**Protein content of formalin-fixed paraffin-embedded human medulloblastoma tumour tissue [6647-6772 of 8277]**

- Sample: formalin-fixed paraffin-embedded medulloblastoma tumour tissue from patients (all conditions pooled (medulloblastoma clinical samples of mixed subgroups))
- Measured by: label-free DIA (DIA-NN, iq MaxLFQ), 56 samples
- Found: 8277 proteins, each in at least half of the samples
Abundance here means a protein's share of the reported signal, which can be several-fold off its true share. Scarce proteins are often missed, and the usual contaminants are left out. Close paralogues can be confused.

symbol,name,abundance (ppm),detected in
DCAF6,DDB1- and CUL4-associated factor 6,9.7,39/56
PIBF1,Progesterone-induced-blocking factor 1,9.6,48/56
TANGO6,Transport and Golgi organization protein 6 homolog,9.6,51/56
REPS2,RalBP1-associated Eps domain-containing protein 2,9.6,45/56
DPF1,Zinc finger protein neuro-d4,9.6,35/56
NDUFB7,NADH dehydrogenase [ubiquinone] 1 beta subcomplex subunit 7,9.6,52/56
PIEZO1,Piezo-type mechanosensitive ion channel component 1,9.6,39/56
ARHGAP32,Rho GTPase-activating protein 32,9.6,52/56
IGLV2-11,Immunoglobulin lambda variable 2-11,9.6,46/56
IFT46,Intraflagellar transport protein 46 homolog,9.6,53/56
TAB2,TGF-beta-activated kinase 1 and MAP3K7-binding protein 2,9.6,51/56
OSBPL3,Oxysterol-binding protein-related protein 3,9.6,50/56
PARD6B,Partitioning defective 6 homolog beta,9.6,46/56
PHKG2,"Phosphorylase b kinase gamma catalytic chain, liver/testis isoform",9.6,52/56
CD99L2,CD99 antigen-like protein 2,9.6,42/56
PCDH17,Protocadherin-17,9.6,32/56
PNISR,Arginine/serine-rich protein PNISR,9.6,51/56
PAFAH2,"Platelet-activating factor acetylhydrolase 2, cytoplasmic",9.6,49/56
MLLT6,Protein AF-17,9.6,52/56
RBM23,Probable RNA-binding protein 23,9.6,50/56
SNUPN,Snurportin-1,9.6,48/56
ABHD5,1-acylglycerol-3-phosphate O-acyltransferase ABHD5,9.5,51/56
WDR20,WD repeat-containing protein 20,9.5,55/56
MARCHF5,E3 ubiquitin-protein ligase MARCHF5,9.5,39/56
HPS5,BLOC-2 complex member HPS5,9.5,44/56
UNC5B,Netrin receptor UNC5B,9.5,48/56
MBNL1,Muscleblind-like protein 1,9.5,32/56
IGF2BP2,Insulin-like growth factor 2 mRNA-binding protein 2,9.5,41/56
KCNAB2,Voltage-gated potassium channel subunit beta-2,9.5,55/56
ENPP4,Bis(5'-adenosyl)-triphosphatase ENPP4,9.5,36/56
CIP2A,Protein CIP2A,9.5,50/56
KMT5B,Histone-lysine N-methyltransferase KMT5B,9.5,47/56
SSH1,Protein phosphatase Slingshot homolog 1,9.5,45/56
DYNLT2B,Dynein light chain Tctex-type protein 2B,9.5,42/56
FBRS,Probable fibrosin-1,9.5,50/56
TYW5,tRNA wybutosine-synthesizing protein 5,9.4,41/56
TMEM63A,Mechanosensitive cation channel TMEM63A,9.4,53/56
FCGR2A/FCGR2C,Low affinity immunoglobulin gamma Fc region receptor II-a,9.4,41/56
MAP3K7,Mitogen-activated protein kinase kinase kinase 7,9.4,52/56
EIF2D,Eukaryotic translation initiation factor 2D,9.4,45/56
PRDM15,PR domain zinc finger protein 15,9.4,43/56
PPP1R3D,Protein phosphatase 1 regulatory subunit 3D,9.4,40/56
RARS2,"Probable arginine--tRNA ligase, mitochondrial",9.4,54/56
IL6ST,Interleukin-6 receptor subunit beta,9.4,46/56
SEMA3A,Semaphorin-3A,9.4,30/56
PFKFB4,"6-phosphofructo-2-kinase/fructose-2,6-bisphosphatase 4",9.4,44/56
ITGB1BP1,Integrin beta-1-binding protein 1,9.4,45/56
OSTC,Oligosaccharyltransferase complex subunit OSTC,9.4,48/56
SMARCAL1,SWI/SNF-related matrix-associated actin-dependent regulator of chromatin subfamily A-like protein 1,9.4,49/56
GEMIN6,Gem-associated protein 6,9.4,43/56
NDC80,Kinetochore protein NDC80 homolog,9.4,50/56
ACAD11,Acyl-CoA dehydrogenase family member 11,9.4,45/56
POLRMT,"DNA-directed RNA polymerase, mitochondrial",9.4,52/56
ZNF564,Zinc finger protein 564,9.4,48/56
FARP2,"FERM, ARHGEF and pleckstrin domain-containing protein 2",9.4,53/56
IL16,Pro-interleukin-16,9.4,46/56
EFHD1,EF-hand domain-containing protein D1,9.4,52/56
MAPK8IP2,C-Jun-amino-terminal kinase-interacting protein 2,9.4,47/56
JMJD8,JmjC domain-containing protein 8,9.4,46/56
ZNF526,Zinc finger protein 526,9.4,48/56
NSA2,Ribosome biogenesis protein NSA2 homolog,9.4,44/56
AGAP2,"Arf-GAP with GTPase, ANK repeat and PH domain-containing protein 2",9.3,47/56
ZC3H7A,Zinc finger CCCH domain-containing protein 7A,9.3,44/56
ZC4H2,Zinc finger C4H2 domain-containing protein,9.3,48/56
ALKBH7,"Alpha-ketoglutarate-dependent dioxygenase alkB homolog 7, mitochondrial",9.3,48/56
TAF3,Transcription initiation factor TFIID subunit 3,9.3,43/56
CGNL1,Cingulin-like protein 1,9.3,45/56
CCNT1,Cyclin-T1,9.3,54/56
ZFHX2,Zinc finger homeobox protein 2,9.3,37/56
GTF2H4,General transcription factor IIH subunit 4,9.3,44/56
KANK1,KN motif and ankyrin repeat domain-containing protein 1,9.3,42/56
LRIF1,Ligand-dependent nuclear receptor-interacting factor 1,9.3,46/56
SHANK3,SH3 and multiple ankyrin repeat domains protein 3,9.3,38/56
ZNF771,Zinc finger protein 771,9.3,52/56
FRRS1L,DOMON domain-containing protein FRRS1L,9.3,43/56
GIMAP1,GTPase IMAP family member 1,9.3,55/56
GNG10,Guanine nucleotide-binding protein G(I)/G(S)/G(O) subunit gamma-10,9.3,30/56
DENND6A,Protein DENND6A,9.3,50/56
OLFM1,Noelin,9.3,42/56
ADAM9,Disintegrin and metalloproteinase domain-containing protein 9,9.3,49/56
STMN3,Stathmin-3,9.3,50/56
IFT172,Intraflagellar transport protein 172 homolog,9.3,50/56
CDK14,Cyclin-dependent kinase 14,9.3,41/56
NANP,N-acylneuraminate-9-phosphatase,9.3,46/56
HEXIM2,Protein HEXIM2,9.2,48/56
CREBZF,CREB/ATF bZIP transcription factor,9.2,43/56
RBM19,Probable RNA-binding protein 19,9.2,52/56
MANEAL,"Glycoprotein endo-alpha-1,2-mannosidase-like protein",9.2,45/56
MRM2,"rRNA methyltransferase 2, mitochondrial",9.2,48/56
ARHGAP31,Rho GTPase-activating protein 31,9.2,41/56
BCL2L2,Bcl-2-like protein 2,9.2,49/56
MRPS35,Small ribosomal subunit protein mS35,9.2,52/56
SCOC,Short coiled-coil protein,9.2,36/56
ZSCAN2,Zinc finger and SCAN domain-containing protein 2,9.2,50/56
MED13L,Mediator of RNA polymerase II transcription subunit 13-like,9.2,42/56
GLT8D1,Glycosyltransferase 8 domain-containing protein 1,9.2,51/56
TNRC6A,Trinucleotide repeat-containing gene 6A protein,9.2,50/56
KLHL25,Kelch-like protein 25,9.2,47/56
SLC16A1,Monocarboxylate transporter 1,9.2,54/56
SMCR8,Guanine nucleotide exchange protein SMCR8,9.2,52/56
TBC1D2B,TBC1 domain family member 2B,9.1,46/56
DNAJC5,DnaJ homolog subfamily C member 5,9.1,54/56
EN2,Homeobox protein engrailed-2,9.1,38/56
SLC25A42,Mitochondrial coenzyme A transporter SLC25A42,9.1,43/56
PANK3,Pantothenate kinase 3,9.1,31/56
GRM8,Metabotropic glutamate receptor 8,9.1,32/56
STX3,Syntaxin-3,9.1,42/56
CACUL1,CDK2-associated and cullin domain-containing protein 1,9.1,49/56
ZFP90,Zinc finger protein 90 homolog,9.1,45/56
PLCL1,Inactive phospholipase C-like protein 1,9.1,42/56
PDSS2,All trans-polyprenyl-diphosphate synthase PDSS2,9.1,44/56
TTYH2,Protein tweety homolog 2,9.1,43/56
SVIP,Small VCP/p97-interacting protein,9.1,38/56
PEAK1,Inactive tyrosine-protein kinase PEAK1,9.1,47/56
SLC37A4,Glucose-6-phosphate exchanger SLC37A4,9.1,52/56
ERCC5,DNA excision repair protein ERCC-5,9.1,47/56
C1RL,Complement C1r subcomponent-like protein,9.1,51/56
S100A10,Protein S100-A10,9.1,39/56
TMCC2,Transmembrane and coiled-coil domains protein 2,9.1,43/56
SSNA1,Microtubule nucleation factor SSNA1,9.1,32/56
BICRA,BRD4-interacting chromatin-remodeling complex-associated protein,9,52/56
ZNF704,Zinc finger protein 704,9,45/56
NHSL1,NHS-like protein 1,9,36/56
RBFA,"Putative ribosome-binding factor A, mitochondrial",9,43/56
RANBP10,Ran-binding protein 10,9,43/56
SYF2,Pre-mRNA-splicing factor SYF2,9,50/56